Title: Plasmodium falciparum PF3D7_0516900, 60S ribosomal protein L2 [Q8I3T9]

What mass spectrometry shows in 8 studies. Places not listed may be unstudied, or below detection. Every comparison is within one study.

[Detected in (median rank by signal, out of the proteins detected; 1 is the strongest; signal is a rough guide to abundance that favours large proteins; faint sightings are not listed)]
- cultured cells  #120 of 3500 (3 studies, 69 to 140)
- asexual blood stage (Plasmodium falciparum with Homo sapiens)  #180 of 5900 (1 study)
- gametocytes  #370 of 4300 (1 study)
- stage V gametocytes  #420 of 2300 (1 study)
- cultured cells (Plasmodium falciparum with Homo sapiens)  #570 of 2500 (1 study)

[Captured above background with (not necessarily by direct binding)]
- anti-HA immunoprecipitates from Plasmodium falciparum DiCre clone II3 parasites in human erythrocytes at 16 h post-invasion | PfAP2-P-3HA pull-down vs control pull-down | 2.3× (n=3)
- streptavidin pull-downs from Plasmodium falciparum NF54 gametocytes | Md1-TurboID with biotin vs untagged wild type | 3.7× (n=3)